== Ripor1 Rho family-interacting cell polarization regulator 1 in Mus musculus ==

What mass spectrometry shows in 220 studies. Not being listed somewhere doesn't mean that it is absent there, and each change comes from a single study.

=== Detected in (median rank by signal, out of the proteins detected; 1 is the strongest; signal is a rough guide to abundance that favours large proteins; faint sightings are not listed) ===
- glomeruli  no. 620 of 9700 (1 study)
- liver endothelial cells  no. 800 of 4100 (1 study)
- kidney glomerulus  no. 1200 of 8800 (1 study)
- glomerular endothelial cells  no. 860 of 4000 (1 study)
- podocytes  no. 1200 of 5500 (2 studies, 830 to 1700)
- GT1-7 cells  no. 1200 of 4200 (1 study)
- preMegE bone marrow progenitors  no. 1300 of 4200 (1 study)
- primary neurons  no. 1900 of 9200 (1 study)
- cortical astrocytes  no. 1700 of 6500 (1 study)
- NSC-34 cells  no. 1700 of 6300 (1 study)
- lung fibroblasts  no. 1900 of 7100 (1 study)
- bEnd.3 cells  no. 1600 of 5300 (2 studies, 1500 to 1800)
- preCFU-E bone marrow progenitors  no. 1700 of 4400 (1 study)
- cortical neurons (Mus musculus with West Nile virus)  no. 1800 of 4800 (1 study)
- glomerulus  no. 1700 of 4200 (5 studies, 900 to 2700)
- mast cells  no. 2100 of 6600 (1 study)
- liver sinusoidal endothelial cells  no. 2100 of 6500 (1 study)
- blood progenitor cells  no. 2600 of 8300 (1 study)
- E0771 cells  no. 2300 of 6000 (1 study)
- brain endothelial cells  no. 2000 of 4300 (5 studies, 1300 to 2600)
- pericytes  no. 2200 of 5000 (1 study)
- ovary  no. 2500 of 6900 (2 studies, 2200 to 2800)
- cultured hippocampal neurons  no. 2100 of 4400 (1 study)
- embryonic fibroblasts  no. 2600 of 6800 (13 studies, middle half 1700 to 3600)
- colon  no. 2700 of 7500 (1 study)
- hippocampal neurons  no. 2800 of 7300 (2 studies, 2500 to 3000)
- thalamus  no. 3000 of 8800 (1 study)
- Ba/F3 cells  no. 2400 of 5300 (2 studies, 1700 to 3100)
- lung  no. 2600 of 6300 (13 studies, middle half 2500 to 3000)
- cortical neurons  no. 2600 of 6000 (5 studies, 1500 to 3400)
- cortex  no. 2800 of 6700 (1 study)
- N9 microglia  no. 2700 of 6300 (1 study)
- lung tumor  no. 2800 of 5500 (1 study)
- fibroblasts  no. 3100 of 6400 (2 studies, 2900 to 3200)
- nucleus accumbens  no. 2800 of 5400 (1 study)
- striatum  no. 3100 of 6500 (5 studies, 2500 to 5000)
- dentate gyrus  no. 2700 of 4700 (1 study)
- midbrain  no. 2800 of 5100 (1 study)
- hippocampus  no. 3000 of 5800 (19 studies, middle half 2800 to 3600)
- thoracic aorta  no. 3500 of 7900 (1 study)
- Hepa 1-6 cells  no. 3500 of 7800 (1 study)
- mesangial cells  no. 2400 of 3500 (1 study)
- cerebral cortex  no. 3300 of 6800 (7 studies, 2600 to 5000)
- prefrontal cortex  no. 3200 of 6200 (3 studies, 2900 to 3300)
- C2C12 cells  no. 3200 of 6100 (2 studies)
- tenocytes  no. 3300 of 6200 (1 study)
- skin fibroblasts  no. 3000 of 5400 (1 study)
- calvarial osteoblasts  no. 2900 of 4800 (1 study)
- C2C12 myotubes  no. 3000 of 5300 (2 studies, 1600 to 4500)
- somites  no. 3600 of 7500 (1 study)
- heart  no. 3200 of 5900 (7 studies, 1400 to 4600)
- muscle stem cells  no. 3500 of 6900 (1 study)
- BV-2 cells  no. 3600 of 7100 (2 studies, 2400 to 4800)
- heart left ventricle  no. 3100 of 5100 (2 studies, 2600 to 3500)
- subcutaneous adipose tissue  no. 4100 of 8700 (1 study)
- forebrain  no. 3800 of 7600 (1 study)
- ML-1 cells  no. 3700 of 7000 (1 study)
- brain  no. 3400 of 6000 (26 studies, middle half 3000 to 4100)
- bone marrow-derived macrophages  no. 3800 of 7200 (2 studies, 2700 to 4900)
- cerebellum  no. 3500 of 6000 (2 studies, 2700 to 4300)
- brown adipose tissue  no. 3400 of 5600 (4 studies, 1700 to 4100)
- cardiac outflow tract  no. 3600 of 6200 (1 study)
- visceral adipose tissue  no. 4200 of 8700 (1 study)
- NIH-3T3 cells  no. 3800 of 6800 (3 studies, 3700 to 3900)
- soleus muscle  no. 3200 of 5100 (2 studies, 3200 to 3300)
- naive CD4+ T cells  no. 3100 of 4500 (1 study)
- dorsal root ganglion  no. 4100 of 7600 (2 studies, 3300 to 4800)
- mIMCD3 cells  no. 3500 of 5400 (1 study)
- cardiomyocytes  no. 3600 of 5800 (2 studies, 3300 to 3800)
- lung adenocarcinoma cells  no. 3500 of 5500 (1 study)
- right ventricle  no. 3300 of 4900 (2 studies, 3100 to 3500)
- left ventricle  no. 3400 of 5100 (2 studies, 3000 to 3700)
- anterior presomitic mesoderm  no. 4200 of 7500 (1 study)
- posterior presomitic mesoderm  no. 4100 of 7400 (1 study)
- MutuDC cells  no. 3900 of 6400 (1 study)
- hepatoma cells  no. 4500 of 8600 (1 study)
- MH22a cells  no. 3900 of 6300 (1 study)
- left atrium  no. 3600 of 5300 (2 studies, 3500 to 3600)
- kidney  no. 3900 of 6300 (10 studies, middle half 2700 to 4300)
- right atrium  no. 3800 of 5500 (2 studies, 3700 to 3800)
- adipose tissue  no. 4100 of 6500 (1 study)
- diaphragm  no. 4000 of 6100 (1 study)
- thymus  no. 4600 of 8000 (1 study)
- primary myoblasts  no. 4000 of 6000 (1 study)
- embryonic stem cells  no. 4600 of 7700 (2 studies, 4400 to 4700)
- gonadal white adipocytes  no. 4600 of 7600 (1 study)
- testis  no. 5200 of 9600 (2 studies, 4500 to 5800)
- bone marrow  no. 4600 of 7600 (2 studies, 4200 to 5000)
- gonadal adipose tissue  no. 4200 of 6400 (1 study)
- hypothalamus  no. 4400 of 6700 (4 studies, 3700 to 4500)
- spleen  no. 5000 of 8300 (5 studies, 4200 to 5900)
- liver  no. 4500 of 6500 (11 studies, middle half 3700 to 5100)
- subcutaneous white adipose tissue  no. 4600 of 6900 (2 studies, 4000 to 5300)
- peritoneal macrophages  no. 4700 of 6800 (1 study)
- pancreatic islets  no. 5300 of 8500 (2 studies, 5000 to 5600)
- IMG microglial cells  no. 5500 of 8300 (1 study)

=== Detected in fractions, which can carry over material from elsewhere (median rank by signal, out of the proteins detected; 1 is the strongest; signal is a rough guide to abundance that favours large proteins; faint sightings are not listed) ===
- brain endothelial cells, extracellular vesicles  no. 630 of 4900 (1 study)
- dermal microvascular endothelial cells, extracellular vesicles  no. 630 of 3300 (1 study)
- small intestinal epithelial cells, cytosol  no. 1400 of 4900 (1 study)
- bone marrow, cytoplasm  no. 1800 of 8000 (1 study)
- hippocampus, cytosol  no. 2100 of 7800 (1 study)

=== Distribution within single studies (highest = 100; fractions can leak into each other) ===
- podocytes 100, glomerular endothelial cells 90, mesangial cells 14
- brain 100, kidney 71, liver 45
- brain 100, kidney 82, liver 55
- lung 100, heart 46, brain 40, bone marrow 39, down to large intestine 19
- hippocampus 100, frontal cortex 88, septum 85, striatum 81, down to cerebellum 46

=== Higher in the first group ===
- 8-cell embryo vs 4-cell embryo [mouse oocytes and preimplantation embryos]: quantified only in 8-cell (n=3)
- TLR9 ligand added vs none, in wild-type B cells stimulated with anti-IgM and anti-CD40 [splenic CD23+ B cells from mice, purified and stimulated in vitro]: 1.6x (n=4)
- TLR9 ligand added vs none, in Rock1 knockout B cells stimulated with anti-IgM and anti-CD40 [splenic CD23+ B cells from mice, purified and stimulated in vitro]: 1.6x (n=4)
- young plasma sEV injection vs PBS injection [kidney of 21-month-old male C57BL/6J mice]: 1.5x (n=4)

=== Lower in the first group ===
- DSS colitis day 80 vs healthy [decellularized extracellular matrix of colon from mice]: 2.1x (n=5)
- day 3 vs day 0 of reprogramming, wild-type [mouse embryonic fibroblasts and early iPSC colonies during reprogramming with Yamanaka factors]: 2.6x (n=3)
- LPS vs untreated, in ROSA control knockout cells [RAW264.7-Dox-Cas9 mouse macrophage cells with Cas9 induced by doxycycline]: 4.3x (n=3)
- Pkp2 conditional knockout vs control [right ventricle of mice]: 1.4x (n=5)

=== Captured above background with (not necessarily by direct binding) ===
- Anxa1-Cre APEX2 pull-down vs Cre-negative control, Lrrk2 G2019S vehicle [streptavidin pull-downs of APEX2-biotinylated proteins from the substantia nigra pars compacta of adult mice with Anxa1-Cre-targeted dopamine neurons]: 5x (n=3)

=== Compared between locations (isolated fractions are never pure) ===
- MoVes vs small EVs [extracellular vesicles from mouse 4T1 breast cancer cells]: 2.4x lower (n=3)
- isolated brain endothelial cells vs full brain tissue [Mus musculus]: 3x higher (n=4)
- cerebellum vs frontal cortex [Mus musculus]: 2x lower (n=8)
- kidney vs brain [Mus musculus]: 1.4x lower (n=2)
- liver vs brain [Mus musculus]: 2.2x lower (n=2)
- liver vs brain [Mus musculus]: 1.8x lower (n=2)
- lung vs liver, ZT7 [Mus musculus nuclear extract]: 4.4x higher (n=3)
- mesangial cells vs endothelial cells [Mus musculus]: 6.1x lower (n=5)
- preCFU-E vs preMegE, both wild type [Mus musculus]: 1.6x lower (n=3)
- TIS vs parental cell lysate [Mus musculus T-cell blasts]: quantified only in CD4 TIS (n=3)

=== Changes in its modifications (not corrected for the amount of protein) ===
- S167 phosphorylation (Q68FE6): high KCl (56 mM, 5 min) vs low KCl (5.6 mM, 5 min) [cultured hippocampal neurons from mouse embryos (DIV21)]: 1.7x lower (n=4)
- S18 and/or S20 and/or S29 phosphorylation (Q68FE6): 32 °C vs 37 °C, both in 350 mOsm/l medium [quiescent primary lung fibroblasts from mice, grown to confluence in culture]: 1.4x higher (n=2)
- S22 phosphorylation (Q68FE6): TNF vs untreated, both insulin-stimulated [mouse 3T3-L1 adipocytes differentiated in culture]: 2.2x higher (n=4)
- S22 phosphorylation (Q68FE6): JAK2 V617F vs wild-type JAK2, both untreated [mouse Ba/F3 pro-B cells expressing JAK2]: 1.9x higher (n=4)
- S22 phosphorylation (Q68FE6): HBSS starvation (1 h) vs fed DMEM, in ULK1-re-expressing cells [ULK1/ULK2 double knockout mouse embryonic fibroblasts]: 1.5x higher (n=5)
- S22 phosphorylation (Q68FE6): BVD-523 vs no inhibitor, Erk1 R84S, day 3 [mouse NIH3T3 cell clones stably expressing human Erk1]: 3.3x lower (n=3)
- S326 phosphorylation (Q68FE6): JAK2 V617F vs wild-type JAK2, both untreated [mouse Ba/F3 pro-B cells expressing JAK2]: 1.6x higher (n=4)
- S326 phosphorylation (Q68FE6): MEK inhibitor vs DMSO [mouse Ba/F3 pro-B cells expressing JAK2 V617F]: quantified only in MEK inhibitor (n=4)
- S347 phosphorylation (Q68FE6): LY2090314 (100 nM, 20 min) vs DMSO [mouse 3T3-L1 adipocytes differentiated in culture]: 3x lower (n=4)
- S347 phosphorylation (Q68FE6): insulin (100 nM, 10 min) vs no insulin, in control cells [mouse 3T3-L1 adipocytes differentiated in culture]: 1.8x higher (n=6)
- S347 phosphorylation (Q68FE6): insulin (100 nM, 10 min) vs no insulin, in MPQ-treated cells [mouse 3T3-L1 adipocytes differentiated in culture]: 1.6x higher (n=4)
- S347 phosphorylation (Q68FE6): insulin (100 nM, 10 min) vs no insulin, in antimycin A-treated cells [mouse 3T3-L1 adipocytes differentiated in culture]: 1.8x higher (n=4); this study has 3 more such comparisons
- S347 phosphorylation (Q68FE6): EPO vs untreated, wild-type JAK2 [mouse Ba/F3 pro-B cells expressing JAK2]: 1.8x lower (n=4)
- S347 phosphorylation (Q68FE6): HBSS starvation (1 h) vs fed DMEM, in ULK1-re-expressing cells [ULK1/ULK2 double knockout mouse embryonic fibroblasts]: 1.6x higher (n=5)
- S347 phosphorylation (Q68FE6): full-length Fgfr2 overexpression vs GFP [mouse NMuMG mammary epithelial cells stably expressing the indicated construct]: 1.5x higher (n=4)
- S743 phosphorylation (Q68FE6): MEK inhibitor vs DMSO [mouse Ba/F3 pro-B cells expressing JAK2 V617F]: quantified only in DMSO (n=4)
- S748 phosphorylation (Q68FE6): 450 mOsm/l medium vs 350 mOsm/l control, both at 37 °C [quiescent primary lung fibroblasts from mice, grown to confluence in culture]: 1.4x higher (n=2)
- S748 phosphorylation (Q68FE6): 32 °C vs 37 °C, both in 350 mOsm/l medium [quiescent primary lung fibroblasts from mice, grown to confluence in culture]: 1.8x higher (n=2)
- S755 phosphorylation (Q68FE6): JAK2 V617F vs wild-type JAK2, both untreated [mouse Ba/F3 pro-B cells expressing JAK2]: 2.4x higher (n=4)
- S759 phosphorylation (Q68FE6): JAK2 V617F vs wild-type JAK2, both untreated [mouse Ba/F3 pro-B cells expressing JAK2]: 2.5x higher (n=4)
- S770 phosphorylation (Q68FE6): insulin (100 nM, 10 min) vs no insulin, in dexamethasone-treated cells [mouse 3T3-L1 adipocytes differentiated in culture]: 2x higher (n=4)
- S770 phosphorylation (Q68FE6): chronic insulin vs untreated, both insulin-stimulated [mouse 3T3-L1 adipocytes differentiated in culture]: 2.3x lower (n=4)
- S874 phosphorylation (Q68FE6): dexamethasone vs untreated, both unstimulated [mouse 3T3-L1 adipocytes differentiated in culture]: 2.3x lower (n=4)
- S875 phosphorylation (Q68FE6): JAK2 V617F vs wild-type JAK2, both untreated [mouse Ba/F3 pro-B cells expressing JAK2]: 1.6x higher (n=4)
- T330 phosphorylation (Q68FE6): EPO vs untreated, wild-type JAK2 [mouse Ba/F3 pro-B cells expressing JAK2]: 2.3x lower (n=4)
- T330 phosphorylation (Q68FE6): ruxolitinib and EPO vs EPO alone, wild-type JAK2 [mouse Ba/F3 pro-B cells expressing JAK2]: 1.7x higher (n=4)
- T351 phosphorylation (Q68FE6): EPO vs untreated, wild-type JAK2 [mouse Ba/F3 pro-B cells expressing JAK2]: 2.7x lower (n=4)
- T351 phosphorylation (Q68FE6): ruxolitinib and EPO vs EPO alone, wild-type JAK2 [mouse Ba/F3 pro-B cells expressing JAK2]: 4.2x higher (n=4)
- T873 phosphorylation (Q68FE6): dexamethasone vs untreated, both unstimulated [mouse 3T3-L1 adipocytes differentiated in culture]: 3.2x lower (n=4)